stmA (Protein EFR3 homolog cmp44E) in Drosophila melanogaster

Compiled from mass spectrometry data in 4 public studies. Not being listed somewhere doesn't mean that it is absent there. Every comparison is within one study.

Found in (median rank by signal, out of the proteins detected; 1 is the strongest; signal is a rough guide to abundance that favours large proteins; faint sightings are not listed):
  head  no. 1600 of 5300 (3 studies, 1400 to 2100)
  larva  no. 3200 of 5000 (1 study)
  prepupa  no. 4100 of 6900 (1 study)